## murI, Glutamate racemase, Pseudomonas aeruginosa [Q9HVD0]

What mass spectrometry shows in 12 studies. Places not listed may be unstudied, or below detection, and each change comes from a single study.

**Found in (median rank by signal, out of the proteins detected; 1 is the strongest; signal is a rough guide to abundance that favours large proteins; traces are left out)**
  cultured cells; #1700 of 2800 (12 studies, middle half 1500 to 2100)
  cultured cells (Pseudomonas aeruginosa with Pseudomonas phage phiKZ); #2100 of 3300 (1 study)

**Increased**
  oxaborole-resistant mutant 5 vs wild type — Pseudomonas aeruginosa cultured in LB medium to early stationary phase — 1.7× (n=4)
  oxaborole-resistant mutant 7 vs wild type — Pseudomonas aeruginosa cultured in LB medium to early stationary phase — 2.1× (n=4)
  oxaborole-resistant mutant 10 vs wild type — Pseudomonas aeruginosa cultured in LB medium to early stationary phase — 2× (n=4)
  oxaborole-resistant mutant 11 vs wild type — Pseudomonas aeruginosa cultured in LB medium to early stationary phase — 2.1× (n=4)
  nutrient-replete growth vs 48 h nitrogen starvation — Pseudomonas aeruginosa UCBPP-PA14 cells in MOPS minimal medium — 2× (n=4)

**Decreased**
  piperacillin (4 h) vs untreated 4 h control — Pseudomonas aeruginosa clinical isolate LESB58 grown in cation-adjusted Mueller-Hinton broth — 1.6× (n=4)